**Oryza sativa OsI_35314 (Protein TPLATE) [B8BJE0]**

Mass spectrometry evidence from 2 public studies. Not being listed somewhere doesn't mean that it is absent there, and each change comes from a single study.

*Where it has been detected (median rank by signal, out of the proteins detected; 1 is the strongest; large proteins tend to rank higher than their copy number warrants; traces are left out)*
leaf | rank 4900 of 10000 (1 study)

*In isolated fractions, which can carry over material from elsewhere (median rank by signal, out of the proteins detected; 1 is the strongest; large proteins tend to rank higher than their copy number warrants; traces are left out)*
leaf sheath, plasma membrane | rank 100 of 1900 (1 study)
etiolated seedling, plasma membrane | rank 160 of 1500 (1 study)
leaf, plasma membrane | rank 210 of 2000 (1 study)